Equus caballus EGFR – Receptor protein-tyrosine kinase

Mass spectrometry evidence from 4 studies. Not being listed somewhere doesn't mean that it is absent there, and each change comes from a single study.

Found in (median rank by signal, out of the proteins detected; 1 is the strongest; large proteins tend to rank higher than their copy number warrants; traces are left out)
superficial digital flexor tendon — #1900 of 4600 (1 study)
myofibroblasts — #1700 of 3200 (1 study)
common digital extensor tendon — #2100 of 3800 (1 study)
deep digital flexor tendon — #2100 of 3900 (1 study)
articular cartilage — #2100 of 3000 (1 study)

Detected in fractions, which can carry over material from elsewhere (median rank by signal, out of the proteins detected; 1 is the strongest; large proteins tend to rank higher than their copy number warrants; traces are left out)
blood plasma, depleted of abundant proteins — #260 of 930 (1 study)